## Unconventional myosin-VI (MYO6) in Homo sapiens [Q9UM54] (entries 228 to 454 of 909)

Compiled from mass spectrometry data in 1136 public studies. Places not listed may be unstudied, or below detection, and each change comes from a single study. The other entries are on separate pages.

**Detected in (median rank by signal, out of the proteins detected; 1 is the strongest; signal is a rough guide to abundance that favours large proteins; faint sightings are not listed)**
MCF7-TR cells — #560 of 1300 (1 study)
pancreatic stellate cells — #1000 of 4200 (1 study)
prostate — #1100 of 4700 (2 studies, 1000 to 1100)
SW1710 cells — #790 of 2500 (1 study)
EGI-1 cells — #1200 of 5800 (1 study)
T47D cells — #1000 of 4300 (8 studies, middle half 490 to 1700)
stratum corneum — #950 of 3500 (1 study)
AC16 cells (Homo sapiens with Severe acute respiratory syndrome coronavirus 2) — #1100 of 4400 (1 study)
U2OS cells — #1300 of 6400 (15 studies, middle half 980 to 2100)
BT-549 cells — #1300 of 7000 (3 studies, 840 to 2500)
pluripotent stem cell-derived neurons — #1000 of 4100 (1 study)
N/TERT-1 keratinocytes — #1300 of 6900 (1 study)
colon — #1100 of 4400 (7 studies, 190 to 1800)
prostate cancer cells — #1400 of 7100 (3 studies, 450 to 3900)
SW48 cells — #940 of 3400 (1 study)
lung tumor — #1100 of 4700 (5 studies, 890 to 1700)
brain microvascular endothelial cells — #1100 of 4900 (5 studies, 840 to 2100)
iPSC-derived cortical neurons — #1200 of 5500 (2 studies, 710 to 1700)
JSQ-3 cells — #940 of 3300 (1 study)
metastatic pancreatic ductal adenocarcinoma tumor — #1400 of 7000 (1 study)
EBC-1 cells — #1400 of 7100 (1 study)
DKFZ-BT66 cells — #1300 of 5700 (1 study)
tear fluid — #860 of 2700 (6 studies, 230 to 1500)
HPAF-II cells — #860 of 2700 (3 studies, 600 to 900)
colon mucosa — #1000 of 3700 (4 studies, 770 to 1300)
telencephalic organoids — #1300 of 5900 (1 study)
JHOC-5 cells — #1400 of 6900 (2 studies, 1300 to 1500)
WI-38 cells — #840 of 2500 (1 study)
coronary artery endothelial cells — #1100 of 3900 (4 studies, 660 to 2600)
choroid plexus organoids — #1300 of 6300 (1 study)
glioblastoma tumor — #950 of 3100 (1 study)
Huh7 cells (Homo sapiens with Severe acute respiratory syndrome coronavirus 2) — #1300 of 5900 (2 studies, 880 to 1700)
SCC13 cells — #1100 of 4400 (1 study)
cardiac endothelial cells — #1600 of 8400 (1 study)
umbilical vein endothelial cells — #1300 of 5600 (4 studies, 700 to 2000)
breast — #1100 of 4200 (4 studies, 500 to 1900)
ES-2 cells — #1200 of 4800 (1 study)
A549 cells (Homo sapiens with Severe acute respiratory syndrome coronavirus 2) — #1300 of 6000 (2 studies, 810 to 1900)
entorhinal cortex — #1200 of 4800 (1 study)
jejunal mucosa — #1400 of 6400 (1 study)
colon goblet cells — #1400 of 6800 (1 study)
terminal ileum — #680 of 1500 (1 study)
3D intestinal model (Homo sapiens with Entamoeba histolytica) — #610 of 1200 (1 study)
UM-UC-3 cells — #1300 of 5200 (1 study)
air-liquid interface bronchial epithelial cultures (Homo sapiens with Rhinovirus C) — #770 of 1900 (1 study)
LS1034 cells — #1600 of 7900 (1 study)
gingival fibroblasts (Homo sapiens with Human alphaherpesvirus 1) — #1300 of 5200 (1 study)
sperm — #1000 of 3300 (8 studies, middle half 260 to 1400)
NB1 cells — #1600 of 8300 (2 studies, 320 to 2900)
colon organoids — #1000 of 3300 (3 studies, 240 to 1300)
seminal vesicle — #760 of 1800 (1 study)
neural stem cell spheroids — #920 of 2600 (1 study)
double-positive cells — #1400 of 5800 (1 study)
N/TERT keratinocytes — #1200 of 4700 (1 study)
HBEC3-KT cells — #1200 of 4600 (1 study)
cardiac organoids — #1300 of 5100 (2 studies, 760 to 1800)
mammary epithelial and breast cancer cell lines — #1200 of 4300 (1 study)
brain organoids (Homo sapiens with Oropouche virus) — #1300 of 5200 (1 study)
medulloblastoma — #1600 of 7700 (2 studies, 1400 to 1800)
uterine fluid — #900 of 2400 (1 study)
HFE145 cells — #900 of 2400 (1 study)
bladder cancer cell lines — #1300 of 4900 (1 study)
A431/CCKBR cells — #1100 of 3500 (1 study)
AGS cells — #1400 of 5300 (3 studies, 650 to 1500)
amnion — #860 of 2100 (1 study)
CHME3 cells — #1100 of 3800 (1 study)
iPSC-derived cardiomyocytes — #1500 of 6400 (4 studies, 670 to 1800)
OVCAR-8 cells — #1500 of 6300 (2 studies, 1400 to 1600)
AsPC-1 cells — #1200 of 4000 (3 studies, 740 to 1200)
olfactory bulb — #1000 of 3000 (2 studies, 940 to 1100)
endometrium — #1200 of 4000 (1 study)
mesenchymal stem cells — #1300 of 4800 (4 studies, 780 to 1700)
liver endothelial cells — #1700 of 8400 (1 study)
iPSC-derived dopaminergic neurons — #1800 of 8800 (1 study)
NIH:OVCAR-3 cells — #1300 of 4900 (1 study)
PANC-1 and stellate cell co-culture — #900 of 2200 (1 study)
iPS cells — #1100 of 3400 (5 studies, 810 to 3000)
SW620 cells — #1600 of 6700 (4 studies, 1200 to 2100)
T-REx-293 cells — #1600 of 7100 (2 studies, 1200 to 2000)
meibomian gland carcinoma cells — #1200 of 3800 (1 study)
PL45 cells — #960 of 2500 (1 study)
exocrine pancreas — #1500 of 5800 (2 studies, 1300 to 1700)
head and neck squamous cell carcinoma tumor — #1900 of 9200 (1 study)
RCC4 cells — #1500 of 6300 (1 study)
iPSC-derived podocytes — #1100 of 3400 (1 study)
perirhinal cortex — #1400 of 4900 (1 study)
glomeruli — #1200 of 3800 (2 studies, 1000 to 1400)
foreskin fibroblasts — #1100 of 3000 (3 studies, 500 to 1400)
glioblastoma stem cells — #1100 of 3400 (1 study)
neural progenitor cells — #1600 of 6500 (4 studies, 1400 to 2800)
epidermis of skin equivalent — #1200 of 3700 (1 study)
THP-1 cells — #1300 of 4400 (19 studies, middle half 980 to 2100)
cerebellum — #1200 of 3700 (5 studies, 830 to 2100)
SK-N-SH cells (Homo sapiens with Severe acute respiratory syndrome coronavirus 2) — #1400 of 4600 (1 study)
UPMD2 cells — #1100 of 3200 (1 study)
iris — #1000 of 2800 (1 study)
hippocampal graft (Homo sapiens with Mus musculus) — #1700 of 7600 (1 study)
epidermis — #910 of 2100 (2 studies, 460 to 1400)
C-28/I2 cells — #1200 of 3800 (1 study)
skin fibroblasts — #1300 of 4100 (9 studies, middle half 1200 to 2100)
differentiated neural progenitor cells — #1500 of 5900 (1 study)
SQ20B cells — #1100 of 3200 (1 study)
K029A cells — #1600 of 6600 (1 study)
lung endothelial cells — #1900 of 8500 (1 study)
bone marrow mesenchymal stromal cells — #1400 of 4800 (2 studies, 840 to 2000)
PEO1 cells — #1600 of 6300 (1 study)
medulloblastoma tumor — #1900 of 8300 (1 study)
alveolar type 2 epithelial cells — #1000 of 2600 (1 study)
liver metastasis — #1700 of 7000 (1 study)
SCC61 cells — #1200 of 3300 (1 study)
myospheres — #1000 of 2500 (1 study)
anterior lens capsule — #1500 of 5500 (1 study)
DKFZ-BT40 cells — #1600 of 5600 (1 study)
kidney endothelial cells — #1900 of 8500 (1 study)
keratinocytes — #1300 of 4100 (6 studies, 420 to 2200)
RPTEC/TERT1 cells — #1200 of 3300 (2 studies, 1100 to 1300)
small airway — #1100 of 2600 (1 study)
CA1 region of hippocampus — #1500 of 5300 (1 study)
OVCAR-3 cells — #2000 of 8700 (2 studies, 1500 to 2400)
cerebral cortex — #1600 of 5500 (4 studies, 1400 to 2200)
lung — #1300 of 3900 (8 studies, middle half 1200 to 1900)
HBLAK cells — #1000 of 2400 (1 study)
A431 cells — #1900 of 7900 (3 studies, 1400 to 2200)
AML cells — #1700 of 6200 (2 studies, 600 to 2700)
KM12SM cells — #1800 of 6700 (1 study)
neurons — #1600 of 5800 (1 study)
transplanted colon organoids — #1500 of 4700 (1 study)
MCF10A cells — #1600 of 5600 (9 studies, middle half 1200 to 1700)
blastocyst — #1600 of 5800 (1 study)
iPSC-derived midbrain progenitor cells — #1800 of 6700 (1 study)
stem cell-derived islets — #1500 of 4700 (1 study)
urinary bladder — #1500 of 4600 (1 study)
iPSC-derived astrocytes — #1800 of 6800 (4 studies, 690 to 2300)
substantia nigra — #1500 of 5000 (2 studies, 1000 to 2100)
iPSC-derived cardiomyocyte differentiation culture — #1400 of 4400 (1 study)
OPM-2 cells — #2000 of 8100 (1 study)
Patu-T cells — #1100 of 2800 (1 study)
KURAMOCHI cells — #1600 of 5100 (1 study)
bronchoalveolar lavage fluid — #1200 of 3200 (2 studies, 1200 to 1300)
thyroid gland — #1400 of 4100 (2 studies, 990 to 1800)
colon cancer cells — #1700 of 6100 (1 study)
BJ fibroblasts — #1100 of 2500 (1 study)
LP-1 cells — #2000 of 8100 (1 study)
brain endothelial cells — #2000 of 8500 (1 study)
granulosa cells — #1400 of 4000 (4 studies, 800 to 2300)
Capan-2 cells — #1100 of 2400 (3 studies, 550 to 1100)
Caki-2 cells — #1300 of 3300 (1 study)
H9 embryonic stem cells — #1500 of 4600 (1 study)
A1847 cells — #1500 of 4400 (1 study)
PC-3 cells — #1700 of 6000 (8 studies, middle half 1000 to 3300)
EA.hy926 cells — #2000 of 7900 (2 studies, 1600 to 2300)
H4 cells — #1600 of 5100 (1 study)
high-grade glioma — #1300 of 3500 (2 studies, 410 to 2200)
pancreatic ductal adenocarcinoma xenograft (Homo sapiens with Mus musculus) — #1200 of 2800 (1 study)
VL-17A cells — #1800 of 6100 (1 study)
RMG-1 cells — #1200 of 2500 (1 study)
upper respiratory tract swabs (Homo sapiens with Severe acute respiratory syndrome coronavirus 2) — #800 of 1200 (1 study)
skeletal muscle myotubes — #1300 of 3400 (2 studies, 650 to 2000)
cultured adipocytes — #1800 of 6000 (1 study)
HCC1937 cells — #1500 of 4100 (1 study)
RPE1 cells — #1600 of 4600 (3 studies, 940 to 1600)
pancreas — #1600 of 4500 (5 studies, 750 to 2500)
dental pulp stem cells — #1500 of 4400 (1 study)
ERα-CALUX cells — #1600 of 4700 (1 study)
CaOV3 cells — #1700 of 5000 (1 study)
HEK293A cells — #1500 of 4400 (1 study)
embryonic stem cells — #2000 of 7200 (5 studies, 810 to 2300)
aortic smooth muscle cells — #1700 of 5300 (1 study)
dorsolateral prefrontal cortex — #1300 of 2800 (1 study)
menstrual blood-derived mesenchymal stem cells — #840 of 1300 (1 study)
NCM460 cells — #860 of 1300 (1 study)
liver — #1600 of 4800 (16 studies, middle half 1300 to 2000)
SUM159PT cells — #1800 of 5600 (5 studies, 310 to 2800)
A549 cells (Homo sapiens with Influenza A virus) — #2000 of 7100 (4 studies, 860 to 2300)
A549 cells — #2000 of 6900 (21 studies, middle half 1500 to 2500)
naive pluripotent stem cells — #1600 of 4300 (1 study)
SW1990 cells — #2000 of 7000 (1 study)
A549 cells (Homo sapiens with Influenza B virus) — #1700 of 5300 (1 study)
brainstem organoids — #1300 of 3000 (1 study)
LX-2 cells — #2000 of 7300 (2 studies, 1300 to 2800)
NUGC-4 cells — #1200 of 2300 (1 study)
olfactory mucosa — #1400 of 3300 (1 study)
HUVEC-CS cells — #1800 of 5900 (1 study)
cholangiocytes — #2100 of 7500 (1 study)
hepatocyte-like cells — #1400 of 3300 (1 study)
SK-BR-3 cells — #1800 of 5600 (3 studies, 180 to 2300)
hippocampus — #1600 of 4200 (3 studies, 1400 to 2000)
jejunal enteroids — #2000 of 6700 (1 study)
LPS141 cells — #2000 of 6600 (1 study)
Merkel cell carcinoma xenograft tumor (Homo sapiens with Mus musculus) — #2500 of 11000 (1 study)
HEK293T cells — #1800 of 5500 (40 studies, middle half 1200 to 2300)
HFF-1 cells (Homo sapiens with Monkeypox virus) — #1300 of 3000 (1 study)
induced pluripotent stem cells — #2100 of 7700 (15 studies, middle half 1400 to 3100)
premotor cortex — #1500 of 3700 (1 study)
dermal fibroblasts — #1800 of 5700 (9 studies, middle half 1300 to 2300)
articular chondrocytes — #2100 of 7200 (1 study)
U251 cells — #1800 of 5400 (3 studies, 1600 to 2900)
ECRF24 cells — #1400 of 3300 (1 study)
MFM223 and MDA-MB-231 cells — #2100 of 6900 (1 study)
midbrain organoids — #1600 of 4400 (2 studies, 1600 to 1700)
DAOY cells — #1900 of 5900 (2 studies, 1000 to 2800)
distal colon — #980 of 1600 (1 study)
SH-SY5Y cells — #2100 of 7300 (14 studies, middle half 1200 to 2900)
gingival crevicular fluid (Homo sapiens with microbial community) — #1200 of 2500 (1 study)
tonsil — #1800 of 5000 (1 study)
bone marrow plasma cells — #1800 of 4900 (2 studies, 770 to 2700)
intestine — #1300 of 2600 (1 study)
WM239A cells — #2100 of 7200 (1 study)
glioma stem cells — #2100 of 7000 (3 studies, 1500 to 2300)
IGROV1 cells — #1800 of 5200 (1 study)
H226 cells — #1400 of 3100 (1 study)
QH cells — #1500 of 3500 (1 study)
MelJuSo cells — #2100 of 6700 (1 study)
MRC-5 cells — #1500 of 3500 (1 study)
CFPAC-1 cells — #1200 of 2100 (1 study)
Purkinje cells — #1500 of 3400 (1 study)
HMy2.C1R cells — #2200 of 7700 (1 study)
skin — #1500 of 3600 (8 studies, middle half 1300 to 1900)
colorectal tumor — #1600 of 4000 (5 studies, 960 to 1800)
skin tumor — #2100 of 6500 (1 study)
white matter — #1500 of 3600 (3 studies, 480 to 2200)
exocrine pancreas parenchyma — #1300 of 2500 (1 study)
HFF-1 cells — #1800 of 4700 (4 studies, 1200 to 2400)
heart left ventricle — #1900 of 5300 (2 studies, 350 to 3500)
gastric tumor tissue — #1000 of 1500 (1 study)
differentiated neurons — #1500 of 3200 (1 study)
proximal colon — #1000 of 1600 (1 study)